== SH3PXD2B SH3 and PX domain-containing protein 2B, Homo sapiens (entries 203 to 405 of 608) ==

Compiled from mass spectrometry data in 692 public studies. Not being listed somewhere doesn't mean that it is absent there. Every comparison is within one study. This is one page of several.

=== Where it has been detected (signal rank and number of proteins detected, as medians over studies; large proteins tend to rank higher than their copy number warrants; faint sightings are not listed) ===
iPSC-derived midbrain dopaminergic neurons  #2300 of 6800 (2 studies, 1900 to 2600)
pluripotent stem cells  #2100 of 5600 (1 study)
K029A cells  #2200 of 6600 (1 study)
iPS cells  #1600 of 3400 (5 studies, 610 to 2100)
macrophages  #1700 of 3600 (2 studies)
A1847 cells  #1800 of 4400 (1 study)
carotid atherosclerotic plaque  #1900 of 4400 (1 study)
nasal epithelium ALI culture  #1800 of 4300 (1 study)
KM12SM cells  #2300 of 6700 (1 study)
skeletal muscle fibers  #1400 of 2400 (1 study)
CHME3 cells  #1700 of 3800 (1 study)
double-positive cells  #2200 of 5800 (1 study)
iPSC-derived cardiac cells  #2400 of 6800 (1 study)
exocrine pancreas parenchyma  #2200 of 5900 (1 study)
THP-1 macrophages  #2100 of 5500 (3 studies, 1800 to 2600)
head and neck squamous cell carcinoma tumor  #2800 of 9200 (1 study)
Kasumi-1 cells  #1900 of 4200 (1 study)
lung  #2200 of 5800 (5 studies, 1000 to 3600)
KGN cells  #2000 of 4600 (2 studies)
colon organoids  #2200 of 5400 (2 studies, 2000 to 2300)
H441 cells  #2600 of 7700 (2 studies, 2500 to 2700)
skeletal muscle myotubes  #1700 of 3300 (1 study)
92-1 cells  #1600 of 2900 (1 study)
HCT116 cells  #2300 of 6000 (24 studies, middle half 1900 to 2600)
cultured adipocytes  #2300 of 6000 (1 study)
breast  #2400 of 6600 (2 studies, 920 to 3900)
medulloblastoma  #2600 of 7700 (2 studies, 2300 to 2900)
iPSC-derived cardiomyocytes  #2400 of 6400 (4 studies, 1200 to 4000)
iPSC-derived podocytes  #1800 of 3400 (1 study)
gingival crevicular fluid (Homo sapiens with microbial community)  #1500 of 2500 (1 study)
HFE145 cells  #1500 of 2400 (1 study)
LPS141 cells  #2500 of 6600 (1 study)
melanoma  #2600 of 7300 (3 studies, 1700 to 4200)
A549 cells (Homo sapiens with Influenza B virus)  #2200 of 5300 (1 study)
Tig120 fibroblasts  #1800 of 3500 (1 study)
AGS cells  #2200 of 5300 (3 studies, 2100 to 2400)
epidermis  #1600 of 2600 (1 study)
low-grade serous ovarian cancer cells  #1800 of 3400 (1 study)
HFF-1 cells (Homo sapiens with Human betaherpesvirus 5)  #2200 of 5100 (1 study)
pancreatic stroma  #2300 of 5300 (1 study)
A549 cells (Homo sapiens with Influenza A virus)  #2600 of 7100 (4 studies, 1900 to 3500)
colon  #2200 of 4800 (3 studies, 1900 to 2800)
circulating osteoprogenitor cells  #1700 of 2900 (1 study)
cortical plate  #1600 of 2600 (1 study)
blood platelets  #2000 of 4100 (1 study)
ovarian carcinoma  #2100 of 4400 (1 study)
A2780 cells  #2700 of 7300 (3 studies, 1800 to 3200)
KM12 cells  #2400 of 5500 (2 studies, 1500 to 3300)
foreskin fibroblasts  #1700 of 3000 (3 studies, 1100 to 1800)
OMM2.5 cells  #1900 of 3400 (1 study)
KM12C cells  #2700 of 6800 (1 study)
metastatic pancreatic ductal adenocarcinoma tumor  #2700 of 7000 (1 study)
UPMM3 cells  #1900 of 3200 (1 study)
adrenal gland  #2700 of 6900 (2 studies, 2600 to 2900)
olfactory mucosa  #1900 of 3300 (1 study)
iPSC-derived cardioids  #2200 of 4600 (1 study)
cardiac microtissue  #1900 of 3300 (1 study)
tumor pericytes  #2500 of 5600 (1 study)
IGROV1 cells  #2400 of 5200 (1 study)
SEM cells  #3000 of 8100 (1 study)
keratinocytes  #2100 of 4100 (2 studies, 2100 to 2200)
meninges  #1900 of 3100 (1 study)
mammary epithelial and breast cancer cell lines  #2200 of 4300 (1 study)
IMR-90 cells  #2900 of 7500 (1 study)
neural stem cell spheroids  #1700 of 2600 (1 study)
liver spheroids  #2600 of 5900 (1 study)
451Lu cells  #2100 of 4000 (1 study)
Ewing sarcoma xenograft tumors (Homo sapiens with Mus musculus)  #2500 of 5600 (1 study)
KYSE-270 cells  #3100 of 8300 (1 study)
high-grade glioma  #2300 of 4600 (1 study)
NT2-D1 cells  #2400 of 4800 (1 study)
bone marrow stromal stem cells  #2100 of 3700 (1 study)
H1792 cells  #1800 of 2900 (1 study)
neurons  #2600 of 5800 (1 study)
NCI-H2030 cells  #2600 of 5600 (2 studies, 1800 to 3400)
HUVEC-CS cells  #2700 of 5900 (1 study)
pancreas  #2500 of 5400 (2 studies, 1400 to 3700)
diffuse intrinsic pontine glioma cells  #2200 of 4100 (1 study)
naive pluripotent stem cells  #2300 of 4300 (1 study)
bladder cancer cell lines  #2400 of 4900 (1 study)
internal thoracic artery endothelial cells  #1900 of 3000 (1 study)
HEK293T cells  #2800 of 6400 (24 studies, middle half 2200 to 3300)
ERα-CALUX cells  #2400 of 4700 (1 study)
stem cell-derived islets  #2400 of 4700 (1 study)
HFF-1 cells  #2400 of 4700 (4 studies, 2100 to 3200)
liver sinusoidal endothelial cells  #2900 of 6800 (1 study)
glioblastoma stem cells  #2100 of 3400 (1 study)
granulosa cells  #2700 of 5700 (1 study)
H4 cells  #2500 of 5100 (1 study)
trophectoderm-like cells  #3300 of 8600 (1 study)
coronary artery smooth muscle cells  #2100 of 3600 (2 studies, 2100 to 2200)
A375 cells  #2800 of 6100 (10 studies, middle half 2400 to 3000)
ChiPS4 cells  #2200 of 3900 (1 study)
CaOV3 cells  #2500 of 5000 (1 study)
RH36 cells  #2300 of 4300 (1 study)
epidermis of skin equivalent  #2200 of 3700 (1 study)
exocrine pancreas  #3000 of 6700 (1 study)
articular chondrocytes  #3100 of 7200 (1 study)
cardiac fibroblasts  #2000 of 3200 (2 studies, 1400 to 2700)
Calu-3 cells (Homo sapiens with Severe acute respiratory syndrome coronavirus 2)  #3100 of 7400 (3 studies, 1500 to 3600)
LS180 cells  #3800 of 11000 (1 study)
MDA-MB-231-LM2 cells  #2700 of 5600 (1 study)
liver metastasis  #3100 of 7000 (1 study)
Huh7 cells (Homo sapiens with Severe acute respiratory syndrome coronavirus 2)  #2800 of 5900 (2 studies, 1200 to 4400)
cultured breast cell line  #3100 of 6900 (1 study)
colorectal tumor  #2900 of 6100 (3 studies, 2100 to 3000)
NIH:OVCAR-3 cells  #2600 of 4900 (1 study)
induced hepatocytes  #2900 of 5900 (1 study)
HFF-1 cells (Homo sapiens with Monkeypox virus)  #2100 of 3000 (1 study)
myotubes  #2200 of 3500 (2 studies, 1400 to 3000)
colorectal adenoma  #2700 of 5200 (2 studies, 1900 to 3500)
skin tumor  #3000 of 6500 (1 study)
SK-MEL-147 cells  #3400 of 8000 (1 study)
Huh7 cells (Homo sapiens with MERS coronavirus)  #3100 of 6900 (1 study)
monocyte-derived macrophages  #2900 of 5700 (4 studies, 1500 to 3900)
GAMG cells  #3300 of 7400 (1 study)
LM2 cells  #3300 of 7400 (1 study)
iPSC-derived endothelial cells  #3100 of 6700 (1 study)
left atrium  #2800 of 5300 (1 study)
adipocytes  #2100 of 3000 (1 study)
lung adenocarcinoma cells  #3200 of 7100 (2 studies, 2600 to 3800)
iPSC-derived retinal pigment epithelium  #3300 of 7600 (1 study)
PC-3 cells  #3300 of 7500 (5 studies, 2900 to 4100)
HMC3 cells  #3500 of 8200 (1 study)
tear fluid  #2200 of 3200 (2 studies, 2200 to 2300)
femoral artery  #2400 of 3600 (1 study)
aortic valve  #2400 of 3800 (1 study)
Ishikawa cells  #3300 of 6800 (1 study)
K562 cells  #3600 of 8300 (2 studies, 2200 to 5000)
VL-17A cells  #3100 of 6100 (1 study)
cholangiocytes  #3500 of 7500 (1 study)
skin organoid epidermis  #3400 of 7100 (1 study)
stem cell-derived cardiomyocyte aggregates  #2500 of 4000 (1 study)
pancreatic islets  #2900 of 5200 (2 studies, 2200 to 3600)
patient-derived tumoroids  #3300 of 6600 (1 study)
endometrium  #2600 of 4000 (1 study)
SNU-C5 cells (Homo sapiens with Escherichia coli)  #3900 of 9100 (1 study)
HaCaT cells  #3700 of 8400 (3 studies, 3100 to 3800)
Calu-3 cells  #3500 of 7400 (2 studies, 3100 to 4000)
colon cancer cells  #3200 of 6100 (1 study)
right atrium  #3000 of 5300 (1 study)
brain  #3100 of 5700 (2 studies, 2400 to 3700)
NLF cells  #2400 of 3600 (1 study)
SK-OV-3 cells  #2600 of 3900 (1 study)
tumor-associated macrophages  #2800 of 4700 (2 studies, 990 to 4600)
BT-474 cells  #3100 of 5600 (3 studies, 2800 to 4600)
Caco-2 cells (Homo sapiens with Severe acute respiratory syndrome coronavirus 2)  #3300 of 6300 (2 studies, 2500 to 4100)
thoracic aorta  #3400 of 6800 (1 study)
SNU-C5 cells  #3700 of 8000 (1 study)
MDA-MB-231 cells  #3200 of 5800 (12 studies, middle half 2200 to 4700)
craniopharyngioma  #2500 of 3600 (1 study)
T47D cells  #3200 of 5600 (1 study)
SKOV3-IP1 cells  #3300 of 6300 (1 study)
Huh7 cells  #3600 of 7400 (8 studies, middle half 2800 to 4200)
BJ-5ta cells  #3400 of 6400 (1 study)
skeletal muscle  #2700 of 4000 (2 studies, 2000 to 3400)
cerebral cortex  #3400 of 6200 (2 studies, 3200 to 3500)
MIA PaCa-2 cells  #3500 of 6800 (5 studies, 2800 to 5200)
RKO cells  #3400 of 6300 (4 studies, 1900 to 3900)
H1299 cells  #3700 of 7500 (2 studies, 3700 to 3800)
HEK293 cells  #3800 of 7700 (19 studies, middle half 2800 to 4200)
DLD-1 cells  #4100 of 8900 (3 studies, 3200 to 5100)
A549-ACE2 cells (Homo sapiens with Severe acute respiratory syndrome coronavirus 2)  #3300 of 5700 (3 studies, 1300 to 3400)
LNCaP cells  #3500 of 6600 (3 studies, 3300 to 4400)
A673 cells  #3500 of 6300 (1 study)
skull bone marrow  #2900 of 4300 (1 study)
Jurkat cells  #4000 of 8100 (4 studies, 3300 to 4700)
U937 cells  #3800 of 7300 (1 study)
Caco-2 cells  #3700 of 7100 (2 studies, 3400 to 4100)
A549-ACE2 cells  #3400 of 5700 (3 studies, 1400 to 3500)
temporal artery  #2900 of 4200 (1 study)
transplanted colon organoids  #3100 of 4700 (1 study)
MCF-7 cells  #4000 of 7800 (10 studies, middle half 3200 to 4800)
293T cells (Homo sapiens with Severe acute respiratory syndrome coronavirus 2)  #3900 of 7600 (1 study)
Huh7 cells (Homo sapiens with SARS coronavirus)  #3700 of 6500 (1 study)
SK-BR-3 cells  #3400 of 5700 (2 studies, 2900 to 3900)
NCI-H660 cells  #4500 of 9500 (1 study)
293T cells  #4000 of 7600 (1 study)
A549-ACE2 cells (Homo sapiens with Severe acute respiratory syndrome-related coronavirus)  #3500 of 5700 (1 study)
HEK293T cells (Homo sapiens with Severe acute respiratory syndrome coronavirus 2)  #3400 of 5200 (1 study)
proximal tubular epithelial cells  #3700 of 6400 (1 study)
hippocampal graft (Homo sapiens with Mus musculus)  #4100 of 7600 (1 study)
OVSAHO cells  #3300 of 5000 (1 study)
HaCaT cells (Homo sapiens with Human alphaherpesvirus 1)  #3600 of 5800 (1 study)
pancreatic cancer cells  #4000 of 7000 (2 studies, 3400 to 4600)
QBI-293 cells  #4000 of 7000 (1 study)
DU145 cells  #3800 of 6200 (2 studies, 3400 to 4100)
prostate cancer cells  #4500 of 8400 (2 studies, 4300 to 4600)
2-cell embryo  #3800 of 6100 (1 study)
colon goblet cells  #4100 of 6800 (1 study)
AML cells  #4000 of 6600 (1 study)
prefrontal cortex  #4600 of 8500 (1 study)
SW1463 cells  #4700 of 8600 (1 study)
TT cells  #4600 of 8100 (1 study)
HCT-15 cells  #3700 of 5400 (1 study)
germinal vesicle oocytes  #4000 of 6000 (1 study)
cervical squamous cell carcinoma cells  #4100 of 6300 (1 study)
A549 cells (Homo sapiens with Human adenovirus C serotype 5)  #3900 of 5600 (1 study)
kidney  #4100 of 6400 (1 study)
ARPE-19 cells  #4700 of 8300 (1 study)
A375R cells  #3900 of 5600 (1 study)
OCI-AML5 cells  #4000 of 5900 (1 study)
EBC-1 cells  #4400 of 7100 (1 study)